Title: Dolichyl-diphosphooligosaccharide--protein glycosyltransferase subunit 2 (LOC100273881) in Zea mays [A0A804N8U9]

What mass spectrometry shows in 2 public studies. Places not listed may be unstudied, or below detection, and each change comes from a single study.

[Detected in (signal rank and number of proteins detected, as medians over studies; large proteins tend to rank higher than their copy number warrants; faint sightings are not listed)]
  root; #440 of 1000 (2 studies, 340 to 540)
  leaf; #610 of 1500 (1 study)

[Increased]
  PEG osmotic stress vs control in sensitive line [leaves of popcorn maize seedlings of the osmotic-sensitive inbred line 1877-3]: 1.6x (n=3)